EMIHUDRAFT_205459 Peptidyl-prolyl cis-trans isomerase, Emiliania huxleyi

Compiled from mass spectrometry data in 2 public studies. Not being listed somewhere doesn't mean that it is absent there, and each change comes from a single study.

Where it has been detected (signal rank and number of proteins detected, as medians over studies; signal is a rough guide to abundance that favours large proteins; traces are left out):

• cultured cells | no. 640 of 2300 (2 studies, 290 to 980)

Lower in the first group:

• Emiliania huxleyi cultures | 100 nM HHQ vs DMSO control | 2.2× (n=4)
• axenic Emiliania huxleyi CCMP2090 cultures | 100 ng/ml HHQ vs DMSO vehicle control | 2.5× (n=4)